Neutral lipids in gluteal versus abdominal subcutaneous fat of healthy women

Paired samples of subcutaneous white adipose tissue were taken from the gluteal and abdominal depots of the same healthy women during elective surgery. The neutral lipid (hexane) phase, which is rich in triacylglycerols, was analysed by reversed-phase LC-MS/MS. Gluteofemoral and abdominal fat differ in their metabolic behaviour and in their association with cardiometabolic risk.

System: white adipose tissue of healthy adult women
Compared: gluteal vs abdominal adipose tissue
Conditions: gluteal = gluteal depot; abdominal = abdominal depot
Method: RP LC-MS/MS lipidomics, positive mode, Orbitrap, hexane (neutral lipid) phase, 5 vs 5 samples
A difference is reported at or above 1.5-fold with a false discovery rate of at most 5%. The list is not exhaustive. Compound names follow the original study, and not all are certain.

Of 275 compounds tested, 1 was higher and 1 lower in “gluteal” than in “abdominal”.

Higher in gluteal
TG 18:0_19:0_18:1: 3.7x, q=0.03.

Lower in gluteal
TG 15:0_16:1_18:1: 4.9x, q=0.03.

Three of the 275 lipids tested passed the test for a difference between the two depots, and all three are triacylglycerols containing an odd-chain fatty acid (15:0 or 19:0). Odd-chain fatty acids come largely from the diet, notably dairy fat, and the chain-level assignments of these species should be treated as tentative.